== Alkbh2, DNA oxidative demethylase ALKBH2, Mus musculus ==

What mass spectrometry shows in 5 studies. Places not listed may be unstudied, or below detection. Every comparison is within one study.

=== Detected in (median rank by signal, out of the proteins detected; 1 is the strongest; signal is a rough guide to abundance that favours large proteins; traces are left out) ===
- embryonic stem cells: #4000 of 6900 (2 studies, 3100 to 4800)

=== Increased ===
- primary B cells from mouse lymph nodes | activated vs naive | 5-fold (n=3)
- splenic CD23+ B cells from mice, purified and stimulated in vitro | TLR9 ligand added vs none, in wild-type B cells stimulated with anti-IgM and anti-CD40 | 1.6-fold (n=4)
- splenic CD23+ B cells from mice, purified and stimulated in vitro | TLR9 ligand added vs none, in Rock1 knockout B cells stimulated with anti-IgM and anti-CD40 | 1.4-fold (n=4)
- chromatin purified by SPACE from 46C mouse embryonic stem cells | 2i + LIF medium vs serum + LIF medium | 3.1-fold (n=2)

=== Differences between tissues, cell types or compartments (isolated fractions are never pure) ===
- mouse neural stem cells | nucleus vs whole cell input | 2.4-fold higher (n=4)